C4B63_78g25 – Nucleoplasmin-like domain-containing protein, Trypanosoma cruzi [A0A2V2UVY3]

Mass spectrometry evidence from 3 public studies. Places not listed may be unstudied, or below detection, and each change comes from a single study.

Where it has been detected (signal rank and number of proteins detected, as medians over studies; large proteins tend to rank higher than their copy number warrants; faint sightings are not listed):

  cultured cells (Trypanosoma cruzi with Rattus norvegicus)  #520 of 3100 (1 study)
  cultured cells  #720 of 3200 (1 study)
  trypomastigotes  #1100 of 2300 (1 study)

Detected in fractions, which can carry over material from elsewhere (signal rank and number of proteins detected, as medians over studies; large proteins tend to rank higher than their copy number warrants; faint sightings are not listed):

  cultured cells, soluble fraction  #540 of 2000 (1 study)